## WD repeat-containing protein 55 (WDR55), Chlorocebus sabaeus

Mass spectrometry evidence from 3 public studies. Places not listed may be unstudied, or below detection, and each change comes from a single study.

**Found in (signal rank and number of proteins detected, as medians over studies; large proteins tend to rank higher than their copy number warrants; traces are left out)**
  Vero E6 cells	no. 2000 of 4000 (1 study)
  Vero E6 cells (Chlorocebus sabaeus with Severe acute respiratory syndrome coronavirus 2)	no. 2300 of 4300 (2 studies, 2200 to 2400)
  COS-7 cells	no. 4100 of 7900 (1 study)